# Day 17 versus day 0 of keratinocyte differentiation from human induced pluripotent stem cells (rows 1–144 of 4615)

Human induced pluripotent stem cells were pushed toward epidermal keratinocytes and compared at day 17 of differentiation with the same cultures at day 0. Over this period cells leave the pluripotent state and pass through an early surface-ectoderm, simple-epithelial stage before becoming mature keratinocytes.

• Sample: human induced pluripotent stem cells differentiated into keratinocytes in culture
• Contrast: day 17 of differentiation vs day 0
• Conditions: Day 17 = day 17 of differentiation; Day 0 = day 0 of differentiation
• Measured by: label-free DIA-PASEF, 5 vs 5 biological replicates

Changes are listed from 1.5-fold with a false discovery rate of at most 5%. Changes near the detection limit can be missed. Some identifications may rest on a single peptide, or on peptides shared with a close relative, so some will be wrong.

Of 8353 proteins tested, 2443 were higher and 2172 lower in “Day 17” than in “Day 0”.

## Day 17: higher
{"gene": "KRT7", "accession": "P08729", "protein": "Keratin, type II cytoskeletal 7", "fold": "150x", "replicates_agreeing": "5/5"}
{"gene": "TGM2", "accession": "P21980", "protein": "Protein-glutamine gamma-glutamyltransferase 2", "fold": "130x", "replicates_agreeing": "5/5"}
{"gene": "SFN", "accession": "P31947", "protein": "14-3-3 protein sigma", "fold": "130x", "replicates_agreeing": "5/5"}
{"gene": "MT1H", "accession": "P80294", "protein": "Metallothionein-1H", "fold": "82x", "replicates_agreeing": "4/4"}
{"gene": "MT2A", "accession": "P02795", "protein": "Metallothionein-2", "fold": "61x", "replicates_agreeing": "3/3"}
{"gene": "ANXA1", "accession": "P04083", "protein": "Annexin A1", "fold": "55x", "replicates_agreeing": "5/5"}
{"gene": "MT1X", "accession": "P80297", "protein": "Metallothionein-1X", "fold": "39x", "replicates_agreeing": "5/5"}
{"gene": "CA3", "accession": "P07451", "protein": "Carbonic anhydrase 3", "fold": "35x", "replicates_agreeing": "3/3"}
{"gene": "EFEMP1", "accession": "Q12805", "protein": "EGF-containing fibulin-like extracellular matrix protein 1", "fold": "33x", "replicates_agreeing": "3/3"}
{"gene": "MT1F", "accession": "P04733", "protein": "Metallothionein-1F", "fold": "33x", "replicates_agreeing": "2/2"}
{"gene": "S100A10", "accession": "P60903", "protein": "Protein S100-A10", "fold": "30x", "replicates_agreeing": "5/5"}
{"gene": "CRYBG2", "accession": "Q8N1P7", "protein": "Beta/gamma crystallin domain-containing protein 2", "fold": "29x", "replicates_agreeing": "3/3"}
{"gene": "MYOF", "accession": "Q9NZM1", "protein": "Myoferlin", "fold": "29x", "replicates_agreeing": "5/5"}
{"gene": "LCP1", "accession": "P13796", "protein": "Plastin-2", "fold": "29x", "replicates_agreeing": "5/5"}
{"gene": "TMBIM1", "accession": "Q969X1", "protein": "Protein lifeguard 3", "fold": "27x", "replicates_agreeing": "5/5"}
{"gene": "KRT23", "accession": "Q9C075", "protein": "Keratin, type I cytoskeletal 23", "fold": "25x", "replicates_agreeing": "3/3"}
{"gene": "CSRP1", "accession": "P21291", "protein": "Cysteine and glycine-rich protein 1", "fold": "25x", "replicates_agreeing": "5/5"}
{"gene": "SMPDL3A", "accession": "Q92484", "protein": "Cyclic GMP-AMP phosphodiesterase SMPDL3A", "fold": "24x", "replicates_agreeing": "4/4"}
{"gene": "ETHE1", "accession": "O95571", "protein": "Persulfide dioxygenase ETHE1, mitochondrial", "fold": "24x", "replicates_agreeing": "5/5"}
{"gene": "PPL", "accession": "O60437", "protein": "Periplakin", "fold": "23x", "replicates_agreeing": "5/5"}
{"gene": "AHNAK", "accession": "Q09666", "protein": "Neuroblast differentiation-associated protein AHNAK", "fold": "22x", "replicates_agreeing": "5/5"}
{"gene": "STARD5", "accession": "Q9NSY2", "protein": "StAR-related lipid transfer protein 5", "fold": "19x", "replicates_agreeing": "3/3"}
{"gene": "EGFR", "accession": "P00533", "protein": "Epidermal growth factor receptor", "fold": "19x", "replicates_agreeing": "5/5"}
{"gene": "TMT1A", "accession": "Q9H8H3", "protein": "Thiol S-methyltransferase TMT1A", "fold": "19x", "replicates_agreeing": "5/5"}
{"gene": "KRT19", "accession": "P08727", "protein": "Keratin, type I cytoskeletal 19", "fold": "19x", "replicates_agreeing": "5/5"}
{"gene": "COL1A2", "accession": "P08123", "protein": "Collagen alpha-2(I) chain", "fold": "17x", "replicates_agreeing": "5/5"}
{"gene": "KRT18", "accession": "P05783", "protein": "Keratin, type I cytoskeletal 18", "fold": "17x", "replicates_agreeing": "5/5"}
{"gene": "KRT8", "accession": "P05787", "protein": "Keratin, type II cytoskeletal 8", "fold": "17x", "replicates_agreeing": "5/5"}
{"gene": "CD9", "accession": "P21926", "protein": "CD9 antigen", "fold": "17x", "replicates_agreeing": "5/5"}
{"gene": "MYH14", "accession": "Q7Z406", "protein": "Myosin-14", "fold": "17x", "replicates_agreeing": "5/5"}
{"gene": "COL5A2", "accession": "P05997", "protein": "Collagen alpha-2(V) chain", "fold": "16x", "replicates_agreeing": "5/5"}
{"gene": "GSN", "accession": "P06396", "protein": "Gelsolin", "fold": "16x", "replicates_agreeing": "5/5"}
{"gene": "PKP3", "accession": "Q9Y446", "protein": "Plakophilin-3", "fold": "16x", "replicates_agreeing": "5/5"}
{"gene": "TFAP2B", "accession": "Q92481", "protein": "Transcription factor AP-2-beta", "fold": "16x", "replicates_agreeing": "3/3"}
{"gene": "ANXA4", "accession": "P09525", "protein": "Annexin A4", "fold": "15x", "replicates_agreeing": "5/5"}
{"gene": "FN1", "accession": "P02751", "protein": "Fibronectin", "fold": "15x", "replicates_agreeing": "5/5"}

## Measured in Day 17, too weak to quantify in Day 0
{"gene_name": "GOLGA8O/GOLGA8N/GOLGA8Q", "accession": "A6NCC3", "protein_name": "Golgin subfamily A member 8O", "replicates_detected": "4/5"}
{"gene_name": "TINAGL1", "accession": "Q9GZM7", "protein_name": "Tubulointerstitial nephritis antigen-like", "replicates_detected": "5/5"}
{"gene_name": "IGFBP7", "accession": "Q16270", "protein_name": "Insulin-like growth factor-binding protein 7", "replicates_detected": "5/5"}
{"gene_name": "TMEM40", "accession": "Q8WWA1", "protein_name": "Transmembrane protein 40", "replicates_detected": "5/5"}
{"gene_name": "PRSS23", "accession": "O95084", "protein_name": "Serine protease 23", "replicates_detected": "5/5"}
{"gene_name": "VTCN1", "accession": "Q7Z7D3", "protein_name": "V-set domain-containing T-cell activation inhibitor 1", "replicates_detected": "5/5"}
{"gene_name": "ARHGDIB", "accession": "P52566", "protein_name": "Rho GDP-dissociation inhibitor 2", "replicates_detected": "5/5"}
{"gene_name": "IKZF2", "accession": "Q9UKS7", "protein_name": "Zinc finger protein Helios", "replicates_detected": "5/5"}
{"gene_name": "NECTIN4", "accession": "Q96NY8", "protein_name": "Nectin-4", "replicates_detected": "5/5"}
{"gene_name": "SFXN3", "accession": "Q9BWM7", "protein_name": "Sideroflexin-3", "replicates_detected": "5/5"}
{"gene_name": "MBNL1", "accession": "Q9NR56", "protein_name": "Muscleblind-like protein 1", "replicates_detected": "5/5"}
{"gene_name": "PDGFC", "accession": "Q9NRA1", "protein_name": "Platelet-derived growth factor C", "replicates_detected": "5/5"}
{"gene_name": "WNT6", "accession": "Q9Y6F9", "protein_name": "Protein Wnt-6", "replicates_detected": "5/5"}
{"gene_name": "MBNL2", "accession": "Q5VZF2", "protein_name": "Muscleblind-like protein 2", "replicates_detected": "5/5"}
{"gene_name": "SCEL", "accession": "O95171", "protein_name": "Sciellin", "replicates_detected": "5/5"}
{"gene_name": "MBNL3", "accession": "Q9NUK0", "protein_name": "Muscleblind-like protein 3", "replicates_detected": "5/5"}
{"gene_name": "TRIM16", "accession": "O95361", "protein_name": "Tripartite motif-containing protein 16", "replicates_detected": "5/5"}
{"gene_name": "ATP6V1B1", "accession": "P15313", "protein_name": "V-type proton ATPase subunit B, kidney isoform", "replicates_detected": "5/5"}
{"gene_name": "NR2F2", "accession": "P24468", "protein_name": "COUP transcription factor 2", "replicates_detected": "5/5"}
{"gene_name": "DAPP1", "accession": "Q9UN19", "protein_name": "Dual adapter for phosphotyrosine and 3-phosphotyrosine and 3-phosphoinositide", "replicates_detected": "5/5"}
{"gene_name": "SLC30A4", "accession": "O14863", "protein_name": "Probable proton-coupled zinc antiporter SLC30A4", "replicates_detected": "5/5"}
{"gene_name": "CLIC5", "accession": "Q9NZA1", "protein_name": "Chloride intracellular channel protein 5", "replicates_detected": "5/5"}
{"gene_name": "DENND2D", "accession": "Q9H6A0", "protein_name": "DENN domain-containing protein 2D", "replicates_detected": "5/5"}
{"gene_name": "MEIS1", "accession": "O00470", "protein_name": "Homeobox protein Meis1", "replicates_detected": "5/5"}
{"gene_name": "IFIT1", "accession": "P09914", "protein_name": "Antiviral innate immune response effector IFIT1", "replicates_detected": "5/5"}
{"gene_name": "SCD5", "accession": "Q86SK9", "protein_name": "Stearoyl-CoA desaturase 5", "replicates_detected": "5/5"}
{"gene_name": "MPZL2", "accession": "O60487", "protein_name": "Myelin protein zero-like protein 2", "replicates_detected": "5/5"}
{"gene_name": "CAPS", "accession": "Q13938", "protein_name": "Calcyphosin", "replicates_detected": "5/5"}
{"gene_name": "UPK3BL1/UPK3BL2", "accession": "B0FP48", "protein_name": "Uroplakin-3b-like protein 1", "replicates_detected": "5/5"}
{"gene_name": "FXYD3", "accession": "Q14802", "protein_name": "FXYD domain-containing ion transport regulator 3", "replicates_detected": "5/5"}
{"gene_name": "TFAP2A", "accession": "P05549", "protein_name": "Transcription factor AP-2-alpha", "replicates_detected": "5/5"}
{"gene_name": "TLL2", "accession": "Q9Y6L7", "protein_name": "Tolloid-like protein 2", "replicates_detected": "4/5"}
{"gene_name": "IMUP", "accession": "Q9GZP8", "protein_name": "Immortalization up-regulated protein", "replicates_detected": "5/5"}
{"gene_name": "CXCL14", "accession": "O95715", "protein_name": "C-X-C motif chemokine 14", "replicates_detected": "5/5"}
{"gene_name": "GMPR", "accession": "P36959", "protein_name": "GMP reductase 1", "replicates_detected": "5/5"}
{"gene_name": "TCAF2", "accession": "A6NFQ2", "protein_name": "TRPM8 channel-associated factor 2", "replicates_detected": "5/5"}

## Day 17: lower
{"symbol": "DPPA4", "accession": "Q7L190", "protein_name": "Developmental pluripotency-associated protein 4", "fold": "55x", "replicates_agreeing": "5/5"}
{"symbol": "SALL2", "accession": "Q9Y467", "protein_name": "Sal-like protein 2", "fold": "44x", "replicates_agreeing": "5/5"}
{"symbol": "DNMT3B", "accession": "Q9UBC3", "protein_name": "DNA (cytosine-5)-methyltransferase 3B", "fold": "34x", "replicates_agreeing": "5/5"}
{"symbol": "ALPL", "accession": "P05186", "protein_name": "Alkaline phosphatase, tissue-nonspecific isozyme", "fold": "30x", "replicates_agreeing": "5/5"}
{"symbol": "GPC4", "accession": "O75487", "protein_name": "Glypican-4", "fold": "30x", "replicates_agreeing": "5/5"}
{"symbol": "SOX2", "accession": "P48431", "protein_name": "Transcription factor SOX-2", "fold": "30x", "replicates_agreeing": "3/3"}
{"symbol": "PTBP2", "accession": "Q9UKA9", "protein_name": "Polypyrimidine tract-binding protein 2", "fold": "21x", "replicates_agreeing": "5/5"}
{"symbol": "CRABP1", "accession": "P29762", "protein_name": "Cellular retinoic acid-binding protein 1", "fold": "16x", "replicates_agreeing": "5/5"}
{"symbol": "NOVA2", "accession": "Q9UNW9", "protein_name": "RNA-binding protein Nova-2", "fold": "15x", "replicates_agreeing": "3/3"}
{"symbol": "L1TD1", "accession": "Q5T7N2", "protein_name": "LINE-1 type transposase domain-containing protein 1", "fold": "15x", "replicates_agreeing": "5/5"}
{"symbol": "MCM10", "accession": "Q7L590", "protein_name": "Protein MCM10 homolog", "fold": "14x", "replicates_agreeing": "2/2"}
{"symbol": "PLK1", "accession": "P53350", "protein_name": "Serine/threonine-protein kinase PLK1", "fold": "14x", "replicates_agreeing": "4/4"}
{"symbol": "RCOR2", "accession": "Q8IZ40", "protein_name": "REST corepressor 2", "fold": "14x", "replicates_agreeing": "5/5"}
{"symbol": "HELLS", "accession": "Q9NRZ9", "protein_name": "Lymphoid-specific helicase", "fold": "13x", "replicates_agreeing": "5/5"}
{"symbol": "CRMP1", "accession": "Q14194", "protein_name": "Dihydropyrimidinase-related protein 1", "fold": "12x", "replicates_agreeing": "3/3"}
{"symbol": "GJA1", "accession": "P17302", "protein_name": "Gap junction alpha-1 protein", "fold": "12x", "replicates_agreeing": "5/5"}
{"symbol": "NUDT11", "accession": "Q96G61", "protein_name": "Diphosphoinositol polyphosphate phosphohydrolase 3-beta", "fold": "12x", "replicates_agreeing": "4/4"}
{"symbol": "MIS18A", "accession": "Q9NYP9", "protein_name": "Protein Mis18-alpha", "fold": "12x", "replicates_agreeing": "4/4"}
{"symbol": "LIN28A", "accession": "Q9H9Z2", "protein_name": "Protein lin-28 homolog A", "fold": "12x", "replicates_agreeing": "5/5"}
{"symbol": "DLGAP5", "accession": "Q15398", "protein_name": "Disks large-associated protein 5", "fold": "11x", "replicates_agreeing": "5/5"}
{"symbol": "HMOX1", "accession": "P09601", "protein_name": "Heme oxygenase 1", "fold": "11x", "replicates_agreeing": "3/3"}
{"symbol": "BLM", "accession": "P54132", "protein_name": "RecQ-like DNA helicase BLM", "fold": "11x", "replicates_agreeing": "5/5"}
{"symbol": "SFRP1", "accession": "Q8N474", "protein_name": "Secreted frizzled-related protein 1", "fold": "11x", "replicates_agreeing": "4/4"}
{"symbol": "ROR1", "accession": "Q01973", "protein_name": "Inactive tyrosine-protein kinase transmembrane receptor ROR1", "fold": "11x", "replicates_agreeing": "4/4"}
{"symbol": "KPNA2", "accession": "P52292", "protein_name": "Importin subunit alpha-1", "fold": "10x", "replicates_agreeing": "5/5"}
{"symbol": "TACC3", "accession": "Q9Y6A5", "protein_name": "Transforming acidic coiled-coil-containing protein 3", "fold": "10x", "replicates_agreeing": "5/5"}
{"symbol": "SEMA6A", "accession": "Q9H2E6", "protein_name": "Semaphorin-6A", "fold": "9.9x", "replicates_agreeing": "4/4"}
{"symbol": "TNIK", "accession": "Q9UKE5", "protein_name": "TRAF2 and NCK-interacting protein kinase", "fold": "9.9x", "replicates_agreeing": "4/4"}
{"symbol": "CKB", "accession": "P12277", "protein_name": "Creatine kinase B-type", "fold": "9.8x", "replicates_agreeing": "5/5"}
{"symbol": "FGF2", "accession": "P09038", "protein_name": "Fibroblast growth factor 2", "fold": "9.4x", "replicates_agreeing": "3/3"}
{"symbol": "AASS", "accession": "Q9UDR5", "protein_name": "Alpha-aminoadipic semialdehyde synthase, mitochondrial", "fold": "9.3x", "replicates_agreeing": "5/5"}
{"symbol": "TRIM71", "accession": "Q2Q1W2", "protein_name": "E3 ubiquitin-protein ligase TRIM71", "fold": "9x", "replicates_agreeing": "5/5"}
{"symbol": "KIF11", "accession": "P52732", "protein_name": "Kinesin-like protein KIF11", "fold": "8.9x", "replicates_agreeing": "5/5"}
{"symbol": "PODXL", "accession": "O00592", "protein_name": "Podocalyxin", "fold": "8.9x", "replicates_agreeing": "5/5"}
{"symbol": "KIF15", "accession": "Q9NS87", "protein_name": "Kinesin-like protein KIF15", "fold": "8.8x", "replicates_agreeing": "5/5"}
{"symbol": "WDHD1", "accession": "O75717", "protein_name": "WD repeat and HMG-box DNA-binding protein 1", "fold": "8.7x", "replicates_agreeing": "5/5"}

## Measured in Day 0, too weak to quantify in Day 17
{"symbol": "VRTN", "accession": "Q9H8Y1", "name": "Vertnin", "replicates_detected": "5/5"}
{"symbol": "POU5F1", "accession": "Q01860", "name": "POU domain, class 5, transcription factor 1", "replicates_detected": "5/5"}
{"symbol": "GPM6B", "accession": "Q13491", "name": "Neuronal membrane glycoprotein M6-b", "replicates_detected": "4/5"}
{"symbol": "PIPOX", "accession": "Q9P0Z9", "name": "Peroxisomal sarcosine oxidase", "replicates_detected": "5/5"}
{"symbol": "SLC7A3", "accession": "Q8WY07", "name": "Cationic amino acid transporter 3", "replicates_detected": "5/5"}
{"symbol": "CRYM", "accession": "Q14894", "name": "Ketimine reductase mu-crystallin", "replicates_detected": "5/5"}
{"symbol": "OTX2", "accession": "P32243", "name": "Homeobox protein OTX2", "replicates_detected": "5/5"}
{"symbol": "LEFTY1", "accession": "O75610", "name": "Left-right determination factor 1", "replicates_detected": "5/5"}
{"symbol": "CDCA7L", "accession": "Q96GN5", "name": "Cell division cycle-associated 7-like protein", "replicates_detected": "5/5"}
{"symbol": "ZIC3", "accession": "O60481", "name": "Zinc finger protein ZIC 3", "replicates_detected": "5/5"}
{"symbol": "ZSCAN10", "accession": "Q96SZ4", "name": "Zinc finger and SCAN domain-containing protein 10", "replicates_detected": "5/5"}
{"symbol": "RARRES2", "accession": "Q99969", "name": "Retinoic acid receptor responder protein 2", "replicates_detected": "5/5"}
{"symbol": "RNF130", "accession": "Q86XS8", "name": "E3 ubiquitin-protein ligase RNF130", "replicates_detected": "5/5"}
{"symbol": "IDO1", "accession": "P14902", "name": "Indoleamine 2,3-dioxygenase 1", "replicates_detected": "5/5"}
{"symbol": "SYT6", "accession": "Q5T7P8", "name": "Synaptotagmin-6", "replicates_detected": "5/5"}
{"symbol": "LCK", "accession": "P06239", "name": "Tyrosine-protein kinase Lck", "replicates_detected": "5/5"}
{"symbol": "UGT8", "accession": "Q16880", "name": "2-hydroxyacylsphingosine 1-beta-galactosyltransferase", "replicates_detected": "5/5"}
{"symbol": "KNSTRN", "accession": "Q9Y448", "name": "Small kinetochore-associated protein", "replicates_detected": "5/5"}
{"symbol": "SLC38A5", "accession": "Q8WUX1", "name": "Sodium-coupled neutral amino acid transporter 5", "replicates_detected": "5/5"}
{"symbol": "ZNF423", "accession": "Q2M1K9", "name": "Zinc finger protein 423", "replicates_detected": "5/5"}
{"symbol": "NR6A1", "accession": "Q15406", "name": "Nuclear receptor subfamily 6 group A member 1", "replicates_detected": "5/5"}
{"symbol": "SKA2", "accession": "Q8WVK7", "name": "Spindle and kinetochore-associated protein 2", "replicates_detected": "5/5"}
{"symbol": "PIMREG", "accession": "Q9BSJ6", "name": "Protein PIMREG", "replicates_detected": "5/5"}
{"symbol": "CDC7", "accession": "O00311", "name": "Cell division cycle 7-related protein kinase", "replicates_detected": "5/5"}
{"symbol": "SALL1", "accession": "Q9NSC2", "name": "Sal-like protein 1", "replicates_detected": "5/5"}
{"symbol": "ZNF544", "accession": "Q6NX49", "name": "Zinc finger protein 544", "replicates_detected": "5/5"}
{"symbol": "SERPINE2", "accession": "P07093", "name": "Glia-derived nexin", "replicates_detected": "5/5"}
{"symbol": "RAB3C", "accession": "Q96E17", "name": "Ras-related protein Rab-3C", "replicates_detected": "5/5"}
{"symbol": "CYP26A1", "accession": "O43174", "name": "Cytochrome P450 26A1", "replicates_detected": "5/5"}
{"symbol": "FABP6", "accession": "P51161", "name": "Gastrotropin", "replicates_detected": "5/5"}
{"symbol": "CNTNAP3", "accession": "Q9BZ76", "name": "Contactin-associated protein-like 3", "replicates_detected": "5/5"}
{"symbol": "FAM124A", "accession": "Q86V42", "name": "Protein FAM124A", "replicates_detected": "5/5"}
{"symbol": "DAB1", "accession": "O75553", "name": "Disabled homolog 1", "replicates_detected": "5/5"}
{"symbol": "MIEF2", "accession": "Q96C03", "name": "Mitochondrial dynamics protein MID49", "replicates_detected": "5/5"}
{"symbol": "MCM8", "accession": "Q9UJA3", "name": "DNA helicase MCM8", "replicates_detected": "5/5"}
{"symbol": "AGMAT", "accession": "Q9BSE5", "name": "Guanidino acid hydrolase, mitochondrial", "replicates_detected": "4/5"}

Pluripotency-associated proteins fall sharply: POU5F1, OTX2, ZIC3 and LEFTY1 are not detected at day 17, and DPPA4, SOX2, LIN28A, DNMT3B and L1TD1 drop many-fold. Simple-epithelial keratins (KRT7, KRT8, KRT18, KRT19) and metallothioneins rise strongly, and the surface-ectoderm regulators GATA3 and WNT6 appear only at day 17. Differentiating cultures are mixed, and the rise of COL1A2 may reflect some non-epithelial cells.